## ACTN1 – Uncharacterized protein, Sus scrofa [A0A5G2R6T7]

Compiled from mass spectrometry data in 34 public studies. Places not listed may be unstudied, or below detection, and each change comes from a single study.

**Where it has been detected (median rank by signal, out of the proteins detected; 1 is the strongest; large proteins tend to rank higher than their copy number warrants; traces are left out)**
• IPEC-J2 cells (Sus scrofa with Salmonella enterica) | rank 19 of 2100 (1 study)
• IPEC-J2 cells | rank 23 of 2000 (1 study)
• lung lower lobe | rank 35 of 3200 (1 study)
• heart | rank 34 of 2400 (1 study)
• lung upper lobe | rank 42 of 2900 (1 study)
• anterior pituitary cells | rank 63 of 6400 (1 study)
• endometrium | rank 74 of 5100 (1 study)
• airway leukocytes | rank 51 of 2400 (1 study)
• glomerulus | rank 41 of 1400 (1 study)
• granulosa cells | rank 66 of 3100 (1 study)
• lung | rank 86 of 4600 (1 study)
• cecum | rank 83 of 3500 (1 study)
• small intestine submucosa | rank 67 of 1300 (1 study)
• pancreatic ductal organoids | rank 180 of 8300 (1 study)
• peripheral blood mononuclear cells | rank 110 of 2800 (1 study)
• jejunum (Sus scrofa domesticus with Porcine epidemic diarrhea virus) | rank 75 of 1300 (1 study)
• distal colon | rank 140 of 3200 (1 study)
• jejunum | rank 89 of 1300 (1 study)
• lung | rank 160 of 4200 (2 studies, 110 to 210)
• stomach pylorus | rank 140 of 3000 (1 study)
• stomach fundus | rank 130 of 2400 (1 study)
• proximal colon | rank 180 of 3500 (1 study)
• duodenum | rank 220 of 3500 (1 study)
• fermented sausage (Sus scrofa with Lactococcus lactis) | rank 170 of 1900 (1 study)
• jejunum | rank 240 of 3500 (1 study)
• vocal fold | rank 190 of 1600 (1 study)
• cerebral cortex | rank 340 of 4600 (1 study)
• skeletal muscle | rank 220 of 1900 (2 studies, 120 to 320)
• caudate nucleus | rank 370 of 5100 (1 study)
• heart left ventricle | rank 260 of 2400 (2 studies, 220 to 300)
• ileum | rank 300 of 3300 (1 study)
• blood plasma | rank 180 of 1000 (1 study)
• pancreas | rank 470 of 6500 (2 studies, 460 to 480)
• liver | rank 360 of 3700 (2 studies, 340 to 390)
• kidney | rank 400 of 3300 (1 study)
• breast | rank 360 of 2200 (1 study)
• right atrium | rank 590 of 5200 (1 study)
• left atrium | rank 680 of 5200 (1 study)
• right ventricle | rank 920 of 5000 (1 study)
• skeletal muscle | rank 390 of 780 (1 study)
• left ventricle | rank 1100 of 5000 (1 study)
• longissimus dorsi muscle | rank 1600 of 5100 (1 study)

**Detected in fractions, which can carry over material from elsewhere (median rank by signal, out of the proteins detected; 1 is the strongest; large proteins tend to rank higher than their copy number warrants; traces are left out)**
• stomach, decellularized extracellular matrix | rank 57 of 310 (1 study)
• small intestine, decellularized extracellular matrix | rank 110 of 730 (1 study)
• liver, cytosol | rank 180 of 1300 (1 study)
• seminal plasma, extracellular vesicles | rank 290 of 1700 (1 study)
• liver, microsomes | rank 280 of 1600 (1 study)
• breast, decellularized extracellular matrix | rank 320 of 1300 (1 study)

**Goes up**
• Duchenne muscular dystrophy model (DMD exon 52 deletion) vs wild type — skeletal muscle (tibialis cranialis) of 3.5-month-old pigs — 1.7x (n=3)